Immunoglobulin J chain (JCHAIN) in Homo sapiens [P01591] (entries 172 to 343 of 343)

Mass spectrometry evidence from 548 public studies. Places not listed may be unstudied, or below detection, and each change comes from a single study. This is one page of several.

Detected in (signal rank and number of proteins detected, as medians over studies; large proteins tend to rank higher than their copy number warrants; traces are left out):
  lung airway cells — #970 of 1500 (1 study)
  blood platelets — #1100 of 1900 (1 study)
  soleus muscle — #1800 of 4700 (2 studies, 1500 to 2100)
  spleen — #1600 of 3200 (1 study)
  SD-1 cells — #2200 of 5700 (1 study)
  kidney tubulointerstitium — #2600 of 6800 (1 study)
  lymph node — #1400 of 2000 (1 study)
  ovarian carcinoma — #2100 of 4400 (1 study)
  liver — #2300 of 4900 (13 studies, middle half 1900 to 2600)
  high-grade glioma — #2300 of 4600 (1 study)
  pancreas — #2700 of 6300 (2 studies, 2700 to 2800)
  paraganglioma — #2000 of 3500 (1 study)
  anus — #1800 of 2600 (1 study)
  left atrium — #2500 of 5300 (1 study)
  monocytes — #1900 of 3000 (1 study)
  frontal cortex — #2600 of 5500 (2 studies, 2200 to 3100)
  craniopharyngioma — #2200 of 3600 (1 study)
  JJN-3 cells — #3400 of 8400 (1 study)
  lymphoblastoid cells — #2300 of 3600 (2 studies, 1900 to 2700)
  right atrium — #2700 of 5200 (2 studies, 2700 to 2800)
  neutrophils — #2700 of 5000 (1 study)
  jejunal enterocytes — #3100 of 6200 (1 study)
  peripheral blood mononuclear cells — #3200 of 6600 (1 study)
  Purkinje cells — #2300 of 3400 (1 study)
  pancreatic neuroendocrine neoplasm — #3300 of 7000 (1 study)
  AML cells — #3100 of 6000 (1 study)
  OCI-Ly1 cells — #3600 of 7900 (1 study)
  kidney cortex — #3200 of 6200 (1 study)
  vertebra bone marrow — #3000 of 5400 (1 study)
  brain — #3300 of 6300 (1 study)
  transplanted colon organoids — #2800 of 4700 (1 study)
  pelvis bone marrow — #3200 of 5500 (1 study)
  substantia nigra — #3100 of 5000 (2 studies, 3000 to 3100)
  heart — #2900 of 4400 (1 study)
  leukemic stem/progenitor cells — #3900 of 7800 (1 study)
  left ventricle — #3200 of 5000 (3 studies, 2600 to 3600)
  naive T cells — #3400 of 5400 (1 study)
  pleura — #3400 of 5500 (1 study)
  NCI-H929 cells — #4400 of 8500 (1 study)
  hippocampus — #3300 of 4800 (1 study)
  entorhinal cortex — #3400 of 4800 (1 study)
  iPSC-derived astrocytes (Homo sapiens with JC polyomavirus) — #4500 of 7600 (1 study)
  cardiac organoids — #4400 of 6600 (1 study)
  iPSC-derived neurons — #4600 of 6600 (1 study)

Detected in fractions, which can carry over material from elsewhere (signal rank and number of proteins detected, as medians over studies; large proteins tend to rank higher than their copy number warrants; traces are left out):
  saliva, extracellular vesicles — #9 of 660 (3 studies, 5 to 14)
  bone marrow, extracellular vesicles — #13 of 950 (1 study)
  myeloma plasma cells, cell surface — #25 of 2000 (1 study)
  breast milk, milk serum — #13 of 200 (1 study)
  milk, extracellular vesicles — #16 of 140 (1 study)
  breast adipose tissue, extracellular vesicles — #81 of 2300 (1 study)
  HEK293T cells, extracellular vesicles — #90 of 2100 (2 studies, 89 to 90)
  blood serum, extracellular vesicles — #50 of 580 (2 studies, 38 to 61)
  blood plasma, extracellular vesicles — #58 of 780 (14 studies, middle half 30 to 94)
  blood serum, pH 7 detergent phase fraction — #30 of 170 (1 study)
  ascites, extracellular vesicles — #96 of 1600 (2 studies, 61 to 130)
  blood serum, pH 3 detergent phase fraction — #29 of 140 (1 study)
  blood serum, extracellular vesicles (Homo sapiens with Mycobacterium tuberculosis) — #51 of 390 (1 study)
  lung, insoluble fraction — #100 of 1400 (1 study)
  blood plasma, extracellular vesicles (Homo sapiens with Mycobacterium tuberculosis) — #35 of 140 (1 study)
  blood plasma, perchloric acid-soluble fraction — #84 of 660 (1 study)
  neutrophils, neutrophil extracellular traps — #83 of 640 (1 study)
  wastewater, soluble fraction (Homo sapiens with Sus scrofa with Gallus gallus with Bos taurus with Rattus norvegicus with Mus musculus) — #83 of 620 (1 study)
  ascites, soluble fraction — #74 of 380 (1 study)
  cerebrospinal fluid, extracellular vesicles — #140 of 1300 (1 study)
  MCF7 cells, extracellular vesicles — #180 of 1800 (2 studies, 96 to 260)
  urine, extracellular vesicles — #140 of 960 (9 studies, middle half 51 to 150)
  blood serum, depleted of abundant proteins — #120 of 620 (5 studies, 39 to 160)
  bronchoalveolar lavage fluid, depleted of abundant proteins — #170 of 1200 (2 studies, 120 to 220)
  spinal microtissues, culture medium — #150 of 830 (1 study)
  colorectal cancer organoids, culture medium — #320 of 3700 (1 study)
  blood plasma, depleted of abundant proteins — #160 of 860 (15 studies, middle half 76 to 200)
  kidney machine perfusate, depleted of abundant proteins — #140 of 600 (1 study)
  mesenchymal stromal cells, extracellular vesicles — #280 of 2200 (1 study)
  CD138+ myeloma plasma cells, cell surface — #150 of 510 (1 study)
  platelets, secretome — #300 of 1900 (1 study)
  hippocampus, lysis buffer extract — #460 of 4300 (1 study)
  leukocyte- and platelet-rich fibrin, culture medium — #230 of 900 (1 study)
  L363 cells, cell surface — #450 of 3000 (1 study)
  JEG-3 cells, extracellular vesicles — #340 of 1600 (1 study)
  cerebrospinal fluid, bead-enriched fraction — #260 of 880 (1 study)
  MCF10A cells, extracellular vesicles — #390 of 2100 (1 study)
  appendix, lysosome-enriched fraction — #420 of 2100 (1 study)
  lung, soluble fraction — #440 of 2300 (1 study)
  lung, extracellular vesicles — #410 of 1800 (1 study)
  AMO-1 cells, cell surface — #580 of 3000 (2 studies, 390 to 770)
  A549 cells, late endosomes (Homo sapiens with Influenza A virus) — #930 of 7200 (1 study)
  amniotic fluid, extracellular vesicles — #660 of 3400 (2 studies, 470 to 840)
  RPMI 8226 cells, cell surface — #680 of 3400 (1 study)
  BV-173 cells, cell surface — #680 of 2500 (1 study)
  MM.1S cells, cell surface — #730 of 2900 (1 study)
  EBV B lymphoblastoid cells, cell surface — #790 of 2700 (1 study)
  angular gyrus, sarkosyl-insoluble fraction — #1000 of 4000 (1 study)
  metastatic melanoma tissue, extracellular vesicles — #1300 of 6000 (1 study)
  hippocampus, RIPA buffer extract — #1100 of 4200 (1 study)

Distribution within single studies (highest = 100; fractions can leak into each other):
  haematopoietic and lymphoid cancer cell lines 100, biliary tract cancer cell lines 10, endometrium cancer cell lines 9, pancreas cancer cell lines 9, down to pleura cancer cell lines 3
  BV-173 cells cell surface 100, EBV B lymphoblastoid cells cell surface 69, RS4;11 cells cell surface 3, KOPN-8 cells cell surface 2
  SD-1 cells 100, KG-1a cells 20, PLB-985 cells 4
  MHH-CALL-4 cells 100, MN-60 cells 94, COG-LL-394h cells 62, Kasumi-10 cells 60, down to 380 cells 4
  white adipose tissue 100, stromal vascular fraction 60
  fractions of blood plasma: whole 100, extracellular vesicles 59, depleted of abundant proteins 3
  proximal colon 100, distal colon 92, terminal ileum 29

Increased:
  term vs second trimester gestation, in extracellular vesicles isolated from human amniotic fluid: 6.4x (n=6)
  ulcerative colitis affected area vs control, in ascending colon biopsies from pediatric patients: 1.5x (n=30)
  EBV infection (4 days) vs uninfected, in primary B cells isolated from human peripheral blood and cultured: 2.7x (n=3)
  EBV infection (7 days) vs uninfected, in primary B cells isolated from human peripheral blood and cultured: 9.6x (n=3)
  EBV infection (14 days) vs uninfected, in primary B cells isolated from human peripheral blood and cultured: 22x (n=3)
  EBV infection (28 days) vs uninfected, in primary B cells isolated from human peripheral blood and cultured: 27x (n=3)
  complicated lesion vs atheromatous plaque, in human carotid artery tissue: 3.1x (n=5)
  complicated lesion vs healthy artery, in human carotid artery tissue: 1400x (n=5)
  subarachnoid hemorrhage vs control, in cerebrospinal fluid from human patients: 1.5x (n=4)
  orthochromatic stage vs polychromatophilic stage, in FACS-sorted erythroid cells from in vitro differentiation of human CD34+ hematopoietic stem and progenitor cells: 2.5x (n=4)
  Barrett's esophagus vs normal esophagus, in esophageal biopsies from humans: 4.8x (n=5)
  neoplastic parenchyma vs histologically healthy acinar parenchyma, in microdissected parenchymal regions of pancreas from pancreatic ductal adenocarcinoma patients: 1.8x (n=9)
  ulcer edge vs paired non-involved tissue, in ileal biopsies from patients with Crohn's disease: 1.6x (n=8)
  aneurysm tissue without thrombus vs control aorta, in infrarenal abdominal aorta tissue from human adults: 3.4x (n=5)
  triciribine (24 h) vs DMSO (24 h), in human KASUMI-2 acute lymphoblastic leukemia cells: 1.4x (n=4)
  diabetic kidney disease vs non-diseased kidney, in formalin-fixed paraffin-embedded kidney explant tissue from humans: 4.1x (n=5)
  severe alcohol-related hepatitis vs healthy liver, in RIPA-soluble protein fraction of human liver tissue: 2.7x (n=11)
  alcohol-related cirrhosis vs healthy liver, in RIPA-soluble protein fraction of human liver tissue: 3.8x (n=11)
  fibrotic honeycomb airways vs non-fibrotic control airways, in airway cells laser-microdissected from human lung tissue sections: 5x (n=6)
  fibrotic honeycomb airways vs fibrotic uninvolved airways, in airway cells laser-microdissected from human lung tissue sections: 3.3x (n=10)
  formalin-fixed paraffin-embedded vs fresh frozen preservation, in WHO grade I meningioma tumour tissue from patients: 2.1x (n=8)
  100 nM carfilzomib (4 h) vs DMSO, in human OPM2 multiple myeloma cells: 1.8x (n=3)
  acinar cell carcinoma vs normal, in formalin-fixed paraffin-embedded pancreas tissue from people: 3.2x (n=9)
  pancreatic ductal adenocarcinoma vs normal, in formalin-fixed paraffin-embedded pancreas tissue from people: 4.5x (n=9)
  signet ring carcinoma cells vs non-cancerous epithelial cells, in laser-microdissected cells from formalin-fixed prostate tissue of a patient with signet ring cell carcinoma: 4.2x (n=3)
  0.45 um filtration vs non-processed, in stimulated whole saliva pooled from healthy adult volunteers: 2.6x (n=3)
  pasteurization (65 C, 30 min) vs non-processed, in stimulated whole saliva pooled from healthy adult volunteers: 2.4x (n=3)
  7 days after wounding vs 1 day after wounding, in full-thickness skin biopsies from leg wounds of healthy older adults: 1.3x (n=14)
  periprosthetic joint infection vs non-infectious arthroplasty failure, in sonicate fluid from arthroplasty components removed at revision surgery from people: 1.6x (n=24)
  primary ciliary dyskinesia vs cystic fibrosis before therapy, in sputum of adults and adolescents: 2.5x (n=29)
  reconditioning with whole blood vs decellularized, in tissue-engineered human veins: 5.3x (n=15)
  severe obesity vs non-obese controls, in visceral abdominal adipose tissue of adults: 2.2x (n=16)
  MS chronic inactive lesion vs control white matter, in laser-microdissected formalin-fixed post-mortem human brain tissue: 16x (n=3)

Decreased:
  adrenocortical tumour vs normal adrenal tissue, in adrenal gland tissue from children: 2.6x (n=32)
  myelomeningocele vs healthy fetuses, in amniotic fluid supernatant from human fetal pregnancies: 1.8x (n=18)
  gastric carcinoma after surgery vs healthy controls, in low molecular weight protein fraction of human serum: 2x (n=13)
  multiple myeloma vs healthy control, in human blood serum: 2.5x (n=5)
  triple-negative breast tumor vs matched adjacent non-tumor tissue, in surgically resected breast tissue from patients with triple-negative breast cancer: 11x (n=9)
  development group (neonates and infants) vs children and adults, in brain microvessels isolated from post-mortem human cortex: 2.6x (n=10)
  colon tumour vs non-tumour mucosa, in extracellular vesicles isolated from the interstitium of human colon tissue: 3.4x (n=10)
  primary colorectal cancer tumour vs normal colon tissue, in formalin-fixed paraffin-embedded tissue from colorectal cancer patients: 2.4x (n=16)
  primary colorectal carcinoma vs normal adjacent mucosa, in colon tissue of patients with metastatic colorectal cancer: 19x (n=4)
  colorectal cancer tumor vs adjacent normal tissue, in colon tissue from colorectal cancer patients: 2.4x (n=45)
  colorectal cancer vs adenoma, in colorectal carcinoma tissue vs colorectal adenoma tissue: 2.4x (n=30)
  colorectal adenocarcinoma vs matched benign colonic mucosa, in colorectal adenocarcinoma tissue of colorectal cancer patients vs colonic mucosa of colorectal cancer patients: 3.9x (n=15)
  TSPAN2 overexpression vs CD63 overexpression, in extracellular vesicles from human HEK-293T cells: 3.6x (n=3)
  iPSC 201B7 vs parental dermal fibroblasts, in human induced pluripotent stem cells 201B7 vs human dermal fibroblasts HDF1388 in culture: quantified only in Fibroblasts (n=3)
  hepatocellular carcinoma tumor vs adjacent non-tumor tissue, in liver tissue from patients with hepatocellular carcinoma: 1.8x (n=124)
  liver metastasis vs normal adjacent colon mucosa, in liver tissue of patients with metastatic colorectal cancer vs colon tissue of patients with metastatic colorectal cancer: 26x (n=4)
  classical Hodgkin lymphoma cells vs small lymphocytic lymphoma cells, in laser-microdissected cells from FFPE lymph node tissue of a patient with composite lymphoma: 2.9x (n=4, technical repeats)
  YKL-06-102 (24 h) vs DMSO, in human MM.1S multiple myeloma cells: 1.5x (n=2)
  dexamethasone vs solvent control, in human MM1.S multiple myeloma cells: 2.6x (n=4)
  dexamethasone plus spironolactone 10 µM vs solvent control, in human MM1.S multiple myeloma cells: 3.8x (n=4)
  E14 (1 µM, 18 h) vs DMSO, in human MM.1S multiple myeloma cells: 3.3x (n=4)
  DOT1L inhibitor plus EZH2 inhibitor vs DMSO, in human OCI-Ly18 diffuse large B cell lymphoma cells: 1.6x (n=4)
  DOT1L inhibitor vs DMSO, in human OCI-Ly8 diffuse large B cell lymphoma cells: 1.7x (n=4)
  DOT1L inhibitor plus EZH2 inhibitor vs DMSO, in human OCI-Ly8 diffuse large B cell lymphoma cells: 2.6x (n=4)

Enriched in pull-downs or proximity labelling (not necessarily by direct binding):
  galectin-3 bead pull-down vs blocked control beads, in pull-downs from human tear fluid: 3.9x (n=3)

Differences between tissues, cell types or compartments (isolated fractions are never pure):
  late vs early endosomes, infected without amphotericin B, in Homo sapiens A549 cells: 3.2x higher (n=3)
  extracellular vesicles vs neat plasma, in Homo sapiens blood plasma: 18x higher (n=2, technical repeats)
  isolated cerebral vessels vs bulk cortical tissue, in cortical brain tissue of healthy adult humans: 2.4x higher (n=4)
  extracellular vesicles vs input CSF, in Homo sapiens cerebrospinal fluid: 10x higher (n=2, technical repeats)
  dermal interstitial fluid vs blood plasma, in Homo sapiens: 3.2x lower (n=5)
  stroma vs tumor epithelium, in Homo sapiens: 4.7x higher (n=15)
  PC3 vs 22RV1 cells, both vehicle controls in full medium, in Homo sapiens: 7.6x lower (n=2)
  red blood cells vs dermal interstitial fluid, in Homo sapiens: 860x lower (n=5)
  RS4;11 B-ALL cells vs EBV B lymphoblastoid cells, in Homo sapiens cell surface: 20x lower (n=3)
  skull vs pelvis, in Homo sapiens: 2.1x higher (n=15)
  whole adipose tissue vs stromal vascular fraction, in Homo sapiens: 1.6x higher (n=7)

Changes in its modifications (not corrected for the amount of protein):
  S48 phosphorylation (P01591): 30 min anti-IgM stimulation vs unstimulated, both with DMSO solvent, in human BL-2 Burkitt lymphoma cells: 2.1x higher (n=2)
  S77 phosphorylation (P01591): 30 min anti-IgM stimulation vs unstimulated, both with DMSO solvent, in human BL-2 Burkitt lymphoma cells: 2.1x higher (n=2)